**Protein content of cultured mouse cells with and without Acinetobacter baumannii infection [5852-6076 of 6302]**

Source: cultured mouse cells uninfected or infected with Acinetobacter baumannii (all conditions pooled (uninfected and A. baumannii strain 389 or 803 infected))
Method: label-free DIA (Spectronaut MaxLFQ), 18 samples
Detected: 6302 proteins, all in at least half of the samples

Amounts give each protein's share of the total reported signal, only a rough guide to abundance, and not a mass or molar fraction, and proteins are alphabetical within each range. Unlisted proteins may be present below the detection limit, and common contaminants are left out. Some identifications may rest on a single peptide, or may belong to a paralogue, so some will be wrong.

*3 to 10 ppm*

| Gene name | Protein name |
| --- | --- |
| Abhd4 | (Lyso)-N-acylphosphatidylethanolamine lipase |
| Abhd6 | Monoacylglycerol lipase ABHD6 |
| Akt3 | RAC-gamma serine/threonine-protein kinase |
| Aldh1l2 | Mitochondrial 10-formyltetrahydrofolate dehydrogenase |
| Alg9 | Alpha-1,2-mannosyltransferase ALG9 |
| Alpk1 | Alpha-protein kinase 1 |
| Ank1 | Ankyrin-1 |
| Ankh | Mineralization regulator ANKH |
| Ankrd27 | Ankyrin repeat domain-containing protein 27 |
| Aoah | Acyloxyacyl hydrolase |
| Araf | Serine/threonine-protein kinase A-Raf |
| Arf2 | ADP-ribosylation factor 2 |
| Arhgap35 | Rho GTPase-activating protein 35 |
| Arhgef40 | Rho guanine nucleotide exchange factor 40 |
| Asnsd1 | Asparagine synthetase domain-containing protein 1 |
| Atg16l2 | Protein Atg16l2 |
| Atp11b | Phospholipid-transporting ATPase IF |
| Atp11c | Phospholipid-transporting ATPase 11C |
| Atr | Serine/threonine-protein kinase ATR |
| Banp | Protein BANP |
| Bard1 | BRCA1-associated RING domain protein 1 |
| Bbc3 | Bcl-2-binding component 3 |
| Bcap29 | B-cell receptor-associated protein 29 |
| Bcor | BCL-6 corepressor |
| Bet1l | BET1-like protein |
| Bltp3a | UHRF1 (ICBP90) binding protein 1 |
| Bod1 | Biorientation of chromosomes in cell division protein 1 |
| Brd8 | Bromodomain-containing protein 8 |
| Brip1 | Fanconi anemia group J protein homolog |
| C1galt1c1 | C1GALT1-specific chaperone 1 |
| Casc3 | Protein CASC3 |
| Cblb | E3 ubiquitin-protein ligase CBL-B |
| Ccdc127 | Coiled-coil domain-containing protein 127 |
| Cdc20 | Cell division cycle protein 20 homolog |
| Ceacam1 | Cell adhesion molecule CEACAM1 |
| Cenpi | Centromere protein I |
| Cep128 | Centrosomal protein of 128 kDa |
| Cerk | Ceramide kinase |
| Chchd5 | Coiled-coil-helix-coiled-coil-helix domain-containing protein 5 |
| Cinp | Cyclin-dependent kinase 2-interacting protein |
| Cox19 | Cytochrome c oxidase assembly protein COX19 |
| Cpeb2 | Cytoplasmic polyadenylation element-binding protein 2 |
| Dcun1d2 | DCN1-like protein 2 |
| Dhx57 | Putative ATP-dependent RNA helicase DHX57 |
| Dip2c | Dip2c protein |
| Dnajc16 | DnaJ homolog subfamily C member 16 |
| Dnajc5 | DnaJ homolog subfamily C member 5 |
| Dpagt1 | UDP-N-acetylglucosamine--dolichyl-phosphate N-acetylglucosaminephosphotransferase |
| Ebi3 | Interleukin-27 subunit beta |
| Ell2 | RNA polymerase II elongation factor ELL2 |
| Emsy | BRCA2-interacting transcriptional repressor EMSY |
| Entpd5 | Ectonucleoside triphosphate diphosphohydrolase 5 |
| Eola1 | Protein EOLA1 |
| Epb41l1 | Erythrocyte membrane protein band 4.1 like 1 |
| Esrra | Steroid hormone receptor ERR1 |
| Exd2 | Exonuclease 3'-5' domain-containing protein 2 |
| Fars2 | Phenylalanine--tRNA ligase, mitochondrial |
| Fbxw17 | F-box and WD-40 domain protein 17 |
| Fem1aa | Protein fem-1 homolog A-A |
| Fgd4 | FYVE, RhoGEF and PH domain-containing protein 4 |
| Galnt12 | Polypeptide N-acetylgalactosaminyltransferase 12 |
| Galnt4 | Polypeptide N-acetylgalactosaminyltransferase 4 |
| Ganc | Neutral alpha-glucosidase C |
| Gas2l3 | Growth arrest-specific 2 like 3 |
| Gatc | Glutamyl-tRNA(Gln) amidotransferase subunit C, mitochondrial |
| Ggnbp2 | Gametogenetin-binding protein 2 |
| Ggta1 | N-acetyllactosaminide alpha-1,3-galactosyltransferase |
| Gna12 | Guanine nucleotide-binding protein subunit alpha-12 |
| Gngt2 | Guanine nucleotide-binding protein G(I)/G(S)/G(O) subunit gamma-T2 |
| Gpn3 | GPN-loop GTPase 3 |
| Gtpbp10 | GTP-binding protein 10 |
| Gtpbp3 | 5-taurinomethyluridine-[tRNA] synthase subunit GTPB3, mitochondrial |
| Haus8 | HAUS augmin-like complex subunit 8 |
| Hmgcr | 3-hydroxy-3-methylglutaryl-coenzyme A reductase |
| Ift20 | Intraflagellar transport protein 20 homolog |
| Itga9 | Integrin alpha-9 |
| Itpkb | Kinase |
| Kansl1 | KAT8 regulatory NSL complex subunit 1 |
| Kansl3 | KAT8 regulatory NSL complex subunit 3 |
| Kctd17 | Potassium channel tetramerisation domain containing 17 |
| Kctd5 | BTB/POZ domain-containing protein KCTD5 |
| Klhdc10 | Kelch domain-containing protein 10 |
| Klhl25 | Kelch-like protein 25 |
| Kmt5c | Histone-lysine N-methyltransferase KMT5C |
| Ldb1 | LIM domain-binding protein 1 |
| Loxl3 | Lysyl oxidase homolog 3 |
| Lrrk1 | Leucine-rich repeat serine/threonine-protein kinase 1 |
| Maco1 | Macoilin |
| Mapk8ip3 | C-Jun-amino-terminal kinase-interacting protein 3 |
| Marf1 | Meiosis regulator and mRNA stability factor 1 |
| Maz | Myc-associated zinc finger protein |
| Mb21d2 | Nucleotidyltransferase MB21D2 |
| Med14 | Mediator of RNA polymerase II transcription subunit 14 |
| Mlst8 | Target of rapamycin complex subunit LST8 |
| Mlycd | Malonyl-CoA decarboxylase, mitochondrial |
| Mmgt2 | Membrane magnesium transporter 2 |
| Mtfmt | Methionyl-tRNA formyltransferase, mitochondrial |
| Mtmr3 | Phosphatidylinositol-3,5-bisphosphate 3-phosphatase MTMR3 |
| Mtrr | Methionine synthase reductase |
| Nepro | Nucleolus and neural progenitor protein |
| Nfil3 | Nuclear factor interleukin-3-regulated protein |
| Nfx1 | Transcriptional repressor NF-X1 |
| Nqo1 | NAD(P)H dehydrogenase [quinone] 1 |
| Nufip1 | FMR1-interacting protein NUFIP1 |
| Nup42 | Nucleoporin NUP42 |
| Optn | Optineurin |
| Ormdl1 | ORM1-like protein 1 |
| Pabir1 | P2R1A-PPP2R2A-interacting phosphatase regulator 1 |
| Pde4dip | Myomegalin |
| Pex10 | Peroxisome biogenesis factor 10 |
| Pgm5 | Phosphoglucomutase-like protein 5 |
| Phf21a | PHD finger protein 21A |
| Pigx | GPI alpha-1,4-mannosyltransferase I, stabilizing subunit |
| Plb1 | Phospholipase B1, membrane-associated |
| Pomk | Protein O-mannose kinase |
| Ppip5k1 | Inositol hexakisphosphate and diphosphoinositol-pentakisphosphate kinase 1 |
| Prkd3 | Serine/threonine-protein kinase D3 |
| Q80X32 | UPF0461 protein C5orf24 homolog |
| Q91WD4 | UPF0415 protein C7orf25 homolog |
| Rab7b | Ras-related protein Rab-7b |
| Rad17 | Cell cycle checkpoint protein RAD17 |
| Rad54l | DNA repair and recombination protein RAD54-like |
| Ralbp1 | RalA-binding protein 1 |
| Rbis | Ribosomal biogenesis factor |
| Rbm45 | RNA-binding protein 45 |
| Rin3 | Ras and Rab interactor 3 |
| Rlig1 | RNA ligase 1 |
| Rnf220 | Ring finger protein 220 |
| Rnpc3 | RNA-binding region-containing protein 3 |
| Rrm2b | Ribonucleoside-diphosphate reductase subunit M2 B |
| Sbno2 | Protein strawberry notch homolog 2 |
| Scoc | Short coiled-coil protein |
| Setd2 | Histone-lysine N-methyltransferase SETD2 |
| Sigirr | Single Ig IL-1-related receptor |
| Slc25a19 | Mitochondrial thiamine pyrophosphate carrier |
| Slc26a2 | Sulfate transporter |
| Slc30a5 | Proton-coupled zinc antiporter SLC30A5 |
| Smim12 | Small integral membrane protein 12 |
| Snx16 | Sorting nexin-16 |
| Socs3 | Suppressor of cytokine signaling 3 |
| Sowahc | Ankyrin repeat domain-containing protein SOWAHC |
| Srgap3 | SLIT-ROBO Rho GTPase-activating protein 3 |
| Ssh3 | Protein phosphatase Slingshot homolog 3 |
| Stx11 | Syntaxin 11 |
| Taf1 | Transcription initiation factor TFIID subunit 1 |
| Taf8 | Transcription initiation factor TFIID subunit 8 |
| Tbc1d24 | TBC1 domain family member 24 |
| Tdp2 | Tyrosyl-DNA phosphodiesterase 2 |
| Tent5a | Terminal nucleotidyltransferase 5A |
| Timm10b | Mitochondrial import inner membrane translocase subunit Tim10 B |
| Tinf2 | TERF1-interacting nuclear factor 2 |
| Tipin | TIMELESS-interacting protein |
| Tle4 | Transducin-like enhancer protein 4 |
| Tlk1 | Serine/threonine-protein kinase tousled-like 1 |
| Tln2 | Talin-2 |
| Tpbg | Trophoblast glycoprotein |
| Traf3ip3 | TRAF3-interacting JNK-activating modulator |
| Triap1 | TP53-regulated inhibitor of apoptosis 1 |
| Trmt11 | tRNA (guanine(10)-N(2))-methyltransferase TRMT11 |
| Trmu | Mitochondrial tRNA-specific 2-thiouridylase 1 |
| Ttyh2 | Protein tweety homolog 2 |
| Tyw1 | S-adenosyl-L-methionine-dependent tRNA 4-demethylwyosine synthase TYW1 |
| Ubl3 | Ubiquitin-like protein 3 |
| Ubr1 | E3 ubiquitin-protein ligase UBR1 |
| Ugt1a6 | UDP-glucuronosyltransferase 1A6 |
| Urgcp | Up-regulator of cell proliferation |
| Usp38 | Ubiquitin carboxyl-terminal hydrolase 38 |
| Usp40 | Ubiquitin carboxyl-terminal hydrolase 40 |
| Vezf1 | Vascular endothelial zinc finger 1 |
| Vps13d | Vacuolar protein sorting 13D |
| Wdr13 | WD repeat-containing protein 13 |
| Wdr59 | GATOR2 complex protein WDR59 |
| Zc3h7b | Zinc finger CCCH type containing 7B |
| Zcchc2 | Zinc finger CCHC domain-containing protein 2 |
| Zer1 | Protein zer-1 homolog |
| Zfp869 | Zinc finger protein 869 |
| Zfp871 | Zinc finger protein 871 |
| Zfyve16 | Zinc finger FYVE domain-containing protein 16 |
| Zfyve26 | Zinc finger FYVE domain-containing protein 26 |
| Znf592 | Zinc finger protein 592 |
| Znhit3 | Zinc finger HIT domain-containing protein 3 |

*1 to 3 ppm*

| Symbol | Description |
| --- | --- |
| Aktip | AKT-interacting protein |
| Aldh1b1 | Aldehyde dehydrogenase X, mitochondrial |
| Atg4a | Cysteine protease ATG4A |
| B3galt6 | Beta-1,3-galactosyltransferase 6 |
| Braf | Serine/threonine-protein kinase B-raf |
| Camsap2 | Calmodulin-regulated spectrin-associated protein 2 |
| Cars2 | Probable cysteine--tRNA ligase, mitochondrial |
| Chtf8 | Chromosome transmission fidelity protein 8 homolog |
| Clec6a | C-type lectin domain family 6 member A |
| Dennd11 | DENN domain-containing protein 11 |
| Edem2 | ER degradation-enhancing alpha-mannosidase-like protein 2 |
| Extl3 | Exostosin-like 3 |
| Fam234b | Protein FAM234B |
| Fas | Tumor necrosis factor receptor superfamily member 6 |
| Fastkd5 | FAST kinase domain-containing protein 5, mitochondrial |
| Flrt2 | Leucine-rich repeat transmembrane protein FLRT2 |
| Fmn1 | Formin-1 |
| Gatad1 | GATA zinc finger domain-containing protein 1 |
| Larp1b | La ribonucleoprotein domain family, member 1B |
| Med6 | Mediator of RNA polymerase II transcription subunit 6 |
| Mrpl51 | Large ribosomal subunit protein mL51 |
| Msh3 | DNA mismatch repair protein |
| Myo7a | Unconventional myosin-VIIa |
| Nedd4l | E3 ubiquitin-protein ligase NEDD4-like |
| Nsmaf | Protein FAN |
| Patz1 | POZ (BTB) and AT hook-containing zinc finger 1 |
| Phka1 | Phosphorylase b kinase regulatory subunit alpha, skeletal muscle isoform |
| Recql4 | ATP-dependent DNA helicase Q4 |
| Rrad | GTP-binding protein RAD |
| Rras2 | Ras-related protein R-Ras2 |
| Rrn3 | RNA polymerase I-specific transcription initiation factor RRN3 |
| Sbf2 | Myotubularin-related protein 13 |
| Slc33a1 | Acetyl-coenzyme A transporter 1 |
| St6galnac4 | Alpha-N-acetyl-neuraminyl-2,3-beta-galactosyl-1,3-N-acetyl-galactosaminide alpha-2,6-sialyltransferase |
| Tmem245 | Transmembrane protein 245 |
| Trpc4ap | Short transient receptor potential channel 4-associated protein |
| Tysnd1 | Peroxisomal leader peptide-processing protease |
| Ugcg | Ceramide glucosyltransferase |
| Unc13d | Protein unc-13 homolog D |
| Usp37 | Ubiquitin carboxyl-terminal hydrolase 37 |
| Wdr62 | WD repeat-containing protein 62 |
| Wee1 | Wee1-like protein kinase |
| Zfp106 | Zinc finger protein 106 |
| Zfp36l1 | mRNA decay activator protein ZFP36L1 |